**Vamp1, Vesicle-associated membrane protein 1, Rattus norvegicus**

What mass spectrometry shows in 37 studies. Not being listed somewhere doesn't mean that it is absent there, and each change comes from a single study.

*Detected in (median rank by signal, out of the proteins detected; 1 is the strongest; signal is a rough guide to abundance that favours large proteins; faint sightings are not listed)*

- spinal cord  rank 370 of 5500 (4 studies, 200 to 990)
- cerebral cortex  rank 350 of 3900 (1 study)
- spinal dorsal horn  rank 380 of 1700 (1 study)
- cerebellum molecular layer  rank 710 of 5100 (1 study)
- cerebellar white matter  rank 740 of 4900 (1 study)
- brain  rank 830 of 3300 (7 studies, 470 to 1600)
- medial prefrontal cortex  rank 1200 of 4500 (1 study)
- hippocampus  rank 1300 of 4200 (10 studies, middle half 780 to 2200)
- neocortex  rank 1300 of 3300 (1 study)
- trigeminal ganglion  rank 1700 of 4800 (1 study)
- medial amygdala  rank 1600 of 4500 (1 study)
- cultured neuronal cells  rank 2200 of 6300 (1 study)
- heart  rank 2600 of 4200 (3 studies, 1300 to 3900)
- frontal cortex  rank 3400 of 5800 (2 studies, 3000 to 3700)
- neurointermediate lobe of pituitary  rank 4100 of 7400 (2 studies, 3700 to 4500)

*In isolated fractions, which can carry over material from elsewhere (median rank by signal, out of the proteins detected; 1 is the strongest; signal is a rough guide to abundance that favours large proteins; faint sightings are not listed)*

- brain, synaptic vesicles  rank 22 of 2300 (2 studies, 22 to 23)

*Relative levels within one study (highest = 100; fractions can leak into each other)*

- brain 100

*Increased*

- 1 day of differentiation vs undifferentiated myoblasts, in membrane-enriched fraction of rat L6 myoblast cell line differentiated into myotubes: 2.2x (n=3)
- 3 days of differentiation vs undifferentiated myoblasts, in membrane-enriched fraction of rat L6 myoblast cell line differentiated into myotubes: 7.7x (n=3)
- 7-day myotubes vs undifferentiated myoblasts, in membrane-enriched fraction of rat L6 myoblast cell line differentiated into myotubes: 13x (n=3)

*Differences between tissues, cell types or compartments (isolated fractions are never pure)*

- synaptic vesicle fraction vs synaptosome fraction, in Rattus norvegicus brain: 15x higher (n=3)
- brain vs liver, in Rattus norvegicus: quantified only in brain (n=3)
- liver vs brain, in Rattus norvegicus: quantified only in brain (n=8, technical repeats)